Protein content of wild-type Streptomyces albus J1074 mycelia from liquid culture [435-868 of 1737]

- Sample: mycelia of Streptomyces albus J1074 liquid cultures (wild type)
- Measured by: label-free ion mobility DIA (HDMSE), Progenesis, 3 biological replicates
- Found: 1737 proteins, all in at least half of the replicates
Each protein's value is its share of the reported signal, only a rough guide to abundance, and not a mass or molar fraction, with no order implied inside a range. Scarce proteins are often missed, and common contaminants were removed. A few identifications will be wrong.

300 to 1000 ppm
id,protein name
alaS,
argH,
argJ,
carA,
coaD,
dapA,
disA,
fabH,
gatB,
gatC,
gcvT,
gyrB,
hisC,
hisD,
hpt,
infA,Translation initiation factor IF-1
kynU,
lepB,
leuA,
lon,
map,
modA,
mqnC,
mshC,
murA,
nadA,
nusB,
obgE,
paaA,
pafA,
prcA,
prcB,
priA,
pssA,
purH,
purU,
recN,
rlmN,
rplL,
rpsD,
rpsH,
rpsJ,
rpsO,
rsmH,
secD,
secF,
serS,
sufB,
sufC,
sufD,
sufS,
tatA,
uvrA,
WP_003946746.1,SDR family NAD(P)-dependent oxidoreductase
WP_003946786.1,S-(hydroxymethyl)mycothiol dehydrogenase
WP_003946789.1,acyl-CoA dehydrogenase
WP_003946891.1,uracil-DNA glycosylase
WP_003946892.1,solute-binding transport lipoprotein
WP_003946893.1,SDR family oxidoreductase
WP_003946894.1,SDR family oxidoreductase
WP_003946982.1,ATP phosphoribosyltransferase
WP_003946984.1,6_7-dimethyl-8-ribityllumazine synthase
WP_003947072.1,threonine--tRNA ligase
WP_003947083.1,aminodeoxychorismate lyase
WP_003947136.1,hypothetical protein
WP_003947145.1,3-hydroxybutyryl-CoA dehydrogenase
WP_003947209.1,tRNA (adenine-N1)-methyltransferase
WP_003947213.1,peptide-binding protein
WP_003947219.1,glycerol-3-phosphate dehydrogenase/oxidase
WP_003947241.1,APC family permease
WP_003947325.1,prephenate dehydrogenase
WP_003947349.1,HAD hydrolase-like protein
WP_003947355.1,sporulation protein
WP_003947370.1,histidine phosphatase family protein
WP_003947378.1,tyrosine--tRNA ligase
WP_003947381.1,amidohydrolase family protein
WP_003947419.1,alanine--glyoxylate aminotransferase family protein
WP_003947436.1,metal-sulfur cluster assembly factor
WP_003947509.1,ABC transporter ATP-binding protein
WP_003947541.1,anthranilate synthase component I
WP_003947544.1,2-dehydropantoate 2-reductase
WP_003947594.1,methyltransferase domain-containing protein
WP_003947598.1,NAD(P)/FAD-dependent oxidoreductase
WP_003947612.1,3-deoxy-7-phosphoheptulonate synthase class II
WP_003947617.1,1-acyl-sn-glycerol-3-phosphate acyltransferase
WP_003947618.1,alpha/beta fold hydrolase
WP_003947621.1,ROK family glucokinase
WP_003947645.1,cytochrome bc complex cytochrome b subunit
WP_003947647.1,c-type cytochrome
WP_003947715.1,arsenate reductase family protein
WP_003947849.1,peroxiredoxin
WP_003947932.1,PPOX class F420-dependent oxidoreductase
WP_003947996.1,long-chain fatty acid--CoA ligase
WP_003948061.1,superoxide dismutase
WP_003948202.1,extracellular solute-binding protein
WP_003948242.1,fumarate hydratase
WP_003948246.1,methyltransferase domain-containing protein
WP_003948260.1,PhoH family protein
WP_003948307.1,pyridoxal phosphate-dependent aminotransferase
WP_003948313.1,thioredoxin domain-containing protein
WP_003948341.1,L_D-transpeptidase
WP_003948425.1,aspartyl/asparaginyl beta-hydroxylase domain-containing protein
WP_003948493.1,malate dehydrogenase
WP_003948498.1,bifunctional methylenetetrahydrofolate dehydrogenase/methenyltetrahydrofolate cyclohydrolase
WP_003948714.1,polyprenyl synthetase family protein
WP_003948735.1,NADH-quinone oxidoreductase subunit C
WP_003948740.1,GNAT family N-acetyltransferase
WP_003948837.1,redox-sensing transcriptional repressor Rex
WP_003949036.1,FABP family protein
WP_003949292.1,pirin family protein
WP_003949298.1,M18 family aminopeptidase
WP_003949318.1,NAD(P)H-quinone oxidoreductase
WP_003949337.1,FHA domain-containing protein
WP_003949381.1,ParB/RepB/Spo0J family partition protein
WP_003949390.1,CCA tRNA nucleotidyltransferase
WP_003949489.1,PPOX class F420-dependent oxidoreductase
WP_003949499.1,hypothetical protein
WP_003949500.1,uracil phosphoribosyltransferase
WP_003949568.1,MarR family transcriptional regulator
WP_003949590.1,DUF4352 domain-containing protein
WP_003949795.1,CarD family transcriptional regulator
WP_003950101.1,EF-hand domain-containing protein
WP_003950127.1,phosphopyruvate hydratase
WP_003950269.1,ABC-F family ATP-binding cassette domain-containing protein
WP_003950293.1,ribose-phosphate diphosphokinase
WP_003950352.1,Ppx/GppA family phosphatase
WP_003950359.1,ABC transporter ATP-binding protein
WP_003950505.1,UvrD-helicase domain-containing protein
WP_003950659.1,hypothetical protein
WP_003950786.1,hypothetical protein
WP_003950789.1,cyclic nucleotide-binding domain-containing protein
WP_003950802.1,amino acid ABC transporter ATP-binding protein
WP_003950805.1,NADP-dependent malic enzyme
WP_003950907.1,acetyl-CoA C-acetyltransferase
WP_003950931.1,tetratricopeptide repeat protein
WP_003951027.1,acetolactate synthase large subunit
WP_003951078.1,fumarylacetoacetate hydrolase family protein
WP_003951088.1,1-acyl-sn-glycerol-3-phosphate acyltransferase
WP_003951089.1,NAD(P)-dependent glycerol-3-phosphate dehydrogenase
WP_003951100.1,hypothetical protein
WP_003951138.1,elongation factor Ts
WP_003951178.1,ABC transporter substrate-binding protein
WP_003951201.1,ABC transporter substrate-binding protein
WP_003951214.1,ribonuclease J
WP_003951225.1,response regulator
WP_003951287.1,TerD family protein
WP_003951317.1,insulinase family protein
WP_003951336.1,HAMP domain-containing histidine kinase
WP_003951405.1,PucR family transcriptional regulator
WP_003951448.1,sugar ABC transporter ATP-binding protein
WP_003951456.1,sugar phosphotransferase
WP_003951531.1,roadblock/LC7 domain-containing protein
WP_003951578.1,3-hydroxyacyl-CoA dehydrogenase
WP_003951615.1,aminoglycoside phosphotransferase family protein
WP_003951702.1,AMP-binding protein
WP_003951782.1,IclR family transcriptional regulator
WP_003951910.1,M20/M25/M40 family metallo-hydrolase
WP_003952017.1,enoyl-CoA hydratase/isomerase family protein
WP_003952053.1,acyl-CoA dehydrogenase
WP_003952055.1,3-hydroxyacyl-CoA dehydrogenase
WP_003952111.1,ABC transporter substrate-binding protein
WP_003952241.1,NADH:flavin oxidoreductase/NADH oxidase
WP_003952259.1,low specificity L-threonine aldolase
WP_003966491.1,DUF3117 domain-containing protein
WP_008403760.1,adenosine deaminase
WP_008404305.1,helix-turn-helix domain-containing protein
WP_008404371.1,acetyl-CoA C-acetyltransferase
WP_008405638.1,hypothetical protein
WP_008405728.1,(deoxy)nucleoside triphosphate pyrophosphohydrolase
WP_008406162.1,dipeptide ABC transporter ATP-binding protein
WP_008406866.1,
WP_008409647.1,pyruvate dehydrogenase E1
WP_008409757.1,amidophosphoribosyltransferase
WP_008411884.1,ATP-dependent Clp protease proteolytic subunit
WP_008413589.1,STAS domain-containing protein
WP_008413836.1,iron-containing alcohol dehydrogenase family protein
WP_008413844.1,ABC transporter ATP-binding protein
WP_008413904.1,YbaB/EbfC family nucleoid-associated protein
WP_008414403.1,PDZ domain-containing protein
WP_008415428.1,alpha/beta fold hydrolase
WP_010637639.1,DUF3052 domain-containing protein
WP_010641955.1,ribonuclease III
WP_010643041.1,cell wall assembly protein
WP_010644813.1,cytochrome P450
WP_015506678.1,non-ribosomal peptide synthetase
WP_015506697.1,ATPase BadF/BadG/BcrA/BcrD type
WP_015506912.1,cytochrome P450
WP_015506957.1,WGR domain-containing protein
WP_015507041.1,HAMP domain-containing protein
WP_015507091.1,hypothetical protein
WP_015507215.1,phosphomannomutase/phosphoglucomutase
WP_015507230.1,hypothetical protein
WP_015507270.1,PQQ-binding-like beta-propeller repeat protein
WP_015507336.1,ATP/GTP-binding protein
WP_015507399.1,class I tRNA ligase family protein
WP_015507474.1,DUF5063 domain-containing protein
WP_015507521.1,SDR family oxidoreductase
WP_015507569.1,hypothetical protein
WP_015507656.1,zinc-dependent metalloprotease
WP_015507694.1,secreted protein
WP_015507999.1,bifunctional cobalt-precorrin-7 (C(5))-methyltransferase/cobalt-precorrin-6B (C(15))-methyltransferase
WP_015508072.1,cobyric acid synthase
WP_015508085.1,ABC transporter ATP-binding protein
WP_015508157.1,zf-TFIIB domain-containing protein
WP_015508188.1,hypothetical protein
WP_030307902.1,HNH endonuclease
WP_031177651.1,ribonuclease D
WP_078485248.1,homoserine dehydrogenase
xylA,

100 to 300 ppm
gene or accession,protein name
bioB,
cobO,
dusB,
efp,
folE,
folP,
ftsE,
ftsY,
hemC,
hflX,
lepA,
leuC,
mca,
mce,
metH,
mfd,
mmsB,
mqnE,
msrA,
murF,
nuoF,
nuoH,
paaK,
pcrA,
prfB,
ptsP,
purE,
rdgB,
rimM,
rplP,
rplS,
rplX,
rpsQ,
rsgA,
speB,
whiA,
WP_003946506.1,SDR family oxidoreductase
WP_003946643.1,tripartite tricarboxylate transporter substrate binding protein
WP_003946768.1,HAMP domain-containing protein
WP_003946770.1,precorrin-6A synthase (deacetylating)
WP_003946899.1,amidase
WP_003947000.1,GuaB1 family IMP dehydrogenase-related protein
WP_003947030.1,aspartate carbamoyltransferase catalytic subunit
WP_003947051.1,peptidylprolyl isomerase
WP_003947069.1,hypothetical protein
WP_003947157.1,translation initiation factor IF-3
WP_003947165.1,3-oxoacyl-ACP reductase
WP_003947189.1,DEAD/DEAH box helicase
WP_003947225.1,MSMEG_4193 family putative phosphomutase
WP_003947244.1,FAD-binding dehydrogenase
WP_003947337.1,CTP synthase
WP_003947347.1,TlyA family RNA methyltransferase
WP_003947394.1,SDR family oxidoreductase
WP_003947401.1,enoyl-CoA hydratase/isomerase family protein
WP_003947402.1,hypothetical protein
WP_003947418.1,amidohydrolase family protein
WP_003947508.1,ABC transporter ATP-binding protein
WP_003947577.1,YggS family pyridoxal phosphate-dependent enzyme
WP_003947586.1,UDP-N-acetylmuramoyl-L-alanyl-D-glutamate--2_6-diaminopimelate ligase
WP_003947589.1,carbonic anhydrase
WP_003947659.1,iron-sulfur cluster assembly accessory protein
WP_003947710.1,methylmalonyl-CoA mutase small subunit
WP_003947713.1,NAD-dependent succinate-semialdehyde dehydrogenase
WP_003947810.1,hypothetical protein
WP_003947843.1,HpcH/HpaI aldolase/citrate lyase family protein
WP_003947847.1,TerD family protein
WP_003947866.1,ACP S-malonyltransferase
WP_003947872.1,glycoside hydrolase family 3 protein
WP_003947930.1,ATP-grasp domain-containing protein
WP_003947939.1,tryptophan 2_3-dioxygenase
WP_003947940.1,biotin carboxylase
WP_003948007.1,hypothetical protein
WP_003948012.1,histidine phosphatase family protein
WP_003948021.1,glutamate-5-semialdehyde dehydrogenase
WP_003948026.1,CDP-alcohol phosphatidyltransferase family protein
WP_003948089.1,6-phospho-beta-glucosidase
WP_003948102.1,aldo/keto reductase
WP_003948231.1,4-hydroxy-3-methylbut-2-enyl diphosphate reductase
WP_003948233.1,exodeoxyribonuclease VII large subunit
WP_003948235.1,malonic semialdehyde reductase
WP_003948365.1,aldehyde dehydrogenase family protein
WP_003948428.1,glycosyltransferase family 2 protein
WP_003948610.1,phosphoglucosamine mutase
WP_003948622.1,adenylate kinase
WP_003948676.1,YajQ family cyclic di-GMP-binding protein
WP_003948725.1,NADH-quinone oxidoreductase subunit M
WP_003948728.1,NADH-quinone oxidoreductase subunit J
WP_003948809.1,histidine phosphatase family protein
WP_003948818.1,SDR family oxidoreductase
WP_003948836.1,glutamyl-tRNA reductase
WP_003948883.1,response regulator transcription factor
WP_003948913.1,aldehyde dehydrogenase family protein
WP_003948933.1,ABC transporter substrate-binding protein
WP_003949196.1,hypothetical protein
WP_003949215.1,iron-siderophore ABC transporter substrate-binding protein
WP_003949304.1,carbon-nitrogen family hydrolase
WP_003949305.1,maleylpyruvate isomerase family mycothiol-dependent enzyme
WP_003949334.1,FMN-dependent NADH-azoreductase
WP_003949362.1,hypothetical protein
WP_003949515.1,excinuclease ABC subunit UvrA
WP_003949557.1,aldo/keto reductase
WP_003949561.1,hypothetical protein
WP_003949605.1,aspartate aminotransferase family protein
WP_003949618.1,hypothetical protein
WP_003949692.1,HIT family protein
WP_003949747.1,urocanate hydratase
WP_003949751.1,SAM-dependent methyltransferase
WP_003949753.1,ABC transporter substrate-binding protein
WP_003949762.1,class I SAM-dependent methyltransferase
WP_003949829.1,hypothetical protein
WP_003949832.1,rhodanese-like domain-containing protein
WP_003949837.1,SidA/IucD/PvdA family monooxygenase
WP_003949937.1,diguanylate cyclase
WP_003949952.1,trehalose-6-phosphate synthase
WP_003950027.1,hypothetical protein
WP_003950055.1,pyridoxal-phosphate dependent enzyme
WP_003950060.1,DUF742 domain-containing protein
WP_003950105.1,NAD(P)/FAD-dependent oxidoreductase
WP_003950163.1,GntR family transcriptional regulator
WP_003950197.1,enoyl-CoA hydratase/isomerase family protein
WP_003950280.1,MarR family transcriptional regulator
WP_003950288.1,50S ribosomal protein L25/general stress protein Ctc
WP_003950345.1,nucleoside triphosphate pyrophosphohydrolase
WP_003950367.1,acetyl-CoA C-acetyltransferase
WP_003950369.1,cystathionine beta-synthase
WP_003950382.1,diaminopimelate decarboxylase
WP_003950402.1,acyl-CoA dehydrogenase
WP_003950418.1,LCP family protein
WP_003950429.1,2-phospho-L-lactate transferase
WP_003950570.1,hypothetical protein
WP_003950652.1,ABC transporter ATP-binding protein
WP_003950683.1,enoyl-CoA hydratase
WP_003950740.1,zinc-dependent metalloprotease
WP_003950770.1,sugar ABC transporter substrate-binding protein
WP_003950781.1,hypothetical protein
WP_003950864.1,homoserine kinase
WP_003950879.1,F0F1 ATP synthase subunit B
WP_003950891.1,cob(I)yrinic acid a_c-diamide adenosyltransferase
WP_003950965.1,enoyl-CoA hydratase
WP_003950985.1,L-serine ammonia-lyase
WP_003950995.1,ABC transporter permease
WP_003951070.1,roadblock/LC7 domain-containing protein
WP_003951090.1,D-alanine--D-alanine ligase
WP_003951123.1,RNA-binding protein
WP_003951258.1,amino acid ABC transporter permease
WP_003951260.1,amino acid ABC transporter ATP-binding protein
WP_003951275.1,hypothetical protein
WP_003951281.1,ATP-dependent DNA helicase
WP_003951290.1,ADP-ribosylglycohydrolase family protein
WP_003951309.1,LacI family transcriptional regulator
WP_003951558.1,UDP-N-acetylglucosamine 1-carboxyvinyltransferase
WP_003951579.1,acetyl-CoA C-acyltransferase
WP_003951628.1,sulfate adenylyltransferase
WP_003951634.1,GNAT family N-acetyltransferase
WP_003951721.1,carbohydrate kinase
WP_003951778.1,malate synthase A
WP_003951961.1,substrate-binding domain-containing protein
WP_003952082.1,ABC transporter permease
WP_003952263.1,electron transfer flavoprotein subunit beta/FixA family protein
WP_003952281.1,DeoR/GlpR transcriptional regulator
WP_003952324.1,PTS transporter subunit EIIA
WP_008403410.1,1-acyl-sn-glycerol-3-phosphate acyltransferase
WP_008403414.1,(d)CMP kinase
WP_008403490.1,lamin tail domain-containing protein
WP_008404067.1,cytochrome P450
WP_008404291.1,cold shock domain-containing protein
WP_008405683.1,PhoH family protein
WP_008405862.1,alpha/beta fold hydrolase
WP_008406066.1,triose-phosphate isomerase
WP_008406145.1,SGNH/GDSL hydrolase family protein
WP_008406653.1,DUF3071 domain-containing protein
WP_008408053.1,1-acyl-sn-glycerol-3-phosphate acyltransferase
WP_008409196.1,SPFH domain-containing protein
WP_008409255.1,hypothetical protein
WP_008410339.1,hypothetical protein
WP_008411889.1,bifunctional folylpolyglutamate synthase/dihydrofolate synthase
WP_008413778.1,hypothetical protein
WP_008415359.1,NUDIX hydrolase
WP_008415538.1,amino acid ABC transporter permease
WP_008415781.1,menaquinone biosynthesis decarboxylase
WP_008415787.1,Lrp/AsnC family transcriptional regulator
WP_008417513.1,ATP-binding protein
WP_010636670.1,ferredoxin
WP_010638413.1,PH domain-containing protein
WP_010640365.1,SDR family oxidoreductase
WP_010641289.1,ROK family transcriptional regulator
WP_015506802.1,S9 family peptidase
WP_015506960.1,glyceraldehyde-3-phosphate dehydrogenase
WP_015507026.1,thiamine ABC transporter substrate-binding protein
WP_015507062.1,2-hydroxyacid dehydrogenase
WP_015507094.1,transcription termination factor Rho
WP_015507099.1,methyltransferase domain-containing protein
WP_015507120.1,carbon starvation protein A
WP_015507198.1,FHA domain-containing protein
WP_015507218.1,glycosyltransferase
WP_015507369.1,oxidoreductase
WP_015507401.1,AMP-binding protein
WP_015507442.1,D-2-hydroxyacid dehydrogenase family protein
WP_015507457.1,class I SAM-dependent methyltransferase
WP_015507491.1,ATP-dependent Clp protease ATP-binding subunit
WP_015507666.1,TOMM precursor leader peptide-binding protein
WP_015507732.1,serine/threonine protein kinase
WP_015507775.1,TetR/AcrR family transcriptional regulator
WP_015507783.1,ATP-grasp domain-containing protein
WP_015507807.1,NAD(P)-dependent alcohol dehydrogenase
WP_015507839.1,SpoIIE family protein phosphatase
WP_015507927.1,xylulose kinase
WP_015507948.1,adenine or guanine phosphoribosyltransferase
WP_015508059.1,hypothetical protein
WP_015508065.1,aldehyde dehydrogenase family protein
WP_015508132.1,ABC transporter permease/substrate binding protein
WP_015508153.1,ABC transporter substrate-binding protein
WP_015508195.1,DUF881 domain-containing protein
WP_015508323.1,type I polyketide synthase
WP_018470423.1,lysine--tRNA ligase
WP_026235452.1,NAD(P)/FAD-dependent oxidoreductase
WP_030308448.1,hypothetical protein
WP_031176722.1,VWA domain-containing protein
WP_037629490.1,aspartate aminotransferase family protein
WP_037629923.1,ABC transporter ATP-binding protein
WP_050777413.1,HAD family phosphatase
WP_050777421.1,phosphoglycerate dehydrogenase
WP_075986466.1,5-(carboxyamino)imidazole ribonucleotide synthase
WP_075987501.1,ParA family protein
ybeY,